Title: pas-3 – Proteasome subunit alpha type-4, Caenorhabditis elegans

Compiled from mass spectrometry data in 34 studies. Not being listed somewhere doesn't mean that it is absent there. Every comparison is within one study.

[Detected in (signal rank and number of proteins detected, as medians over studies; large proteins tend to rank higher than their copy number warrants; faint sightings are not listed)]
  embryo	#200 of 1900 (1 study)
  whole body	#370 of 4900 (10 studies, middle half 290 to 460)
  whole animal	#430 of 4700 (4 studies, 310 to 480)
  gonad	#380 of 2500 (1 study)
  dauer larva	#430 of 3100 (1 study)
  whole organism	#510 of 4100 (6 studies, 370 to 1000)
  L4 larva	#570 of 3800 (2 studies, 410 to 730)
  larva	#550 of 3300 (1 study)
  germline	#260 of 720 (1 study)
  young adult	#540 of 3000 (4 studies, 310 to 700)
  gravid adult	#640 of 3400 (1 study)
  whole worm	#460 of 1400 (1 study)
  intestine	#580 of 2100 (1 study)
  adult worm	#750 of 2100 (1 study)

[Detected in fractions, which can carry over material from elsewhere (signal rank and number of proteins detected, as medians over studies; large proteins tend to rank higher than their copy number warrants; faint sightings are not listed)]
  whole animal, insoluble fraction	#450 of 3900 (1 study)
  whole-animal lysate, soluble fraction	#460 of 4000 (1 study)
  whole-animal lysate, insoluble fraction	#410 of 2700 (1 study)
  L4 larva, mitochondria	#690 of 5900 (1 study)

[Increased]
  insoluble fraction of lysate from non-synchronized hsp-17 deletion Caenorhabditis elegans heated at 37 °C | added Sip1 vs no added chaperone | 1.8x (n=4)

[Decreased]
  whole adult C. elegans worms | daf-2(e1370) vs wild type, both at day 15 of adulthood | 1.6x (n=4)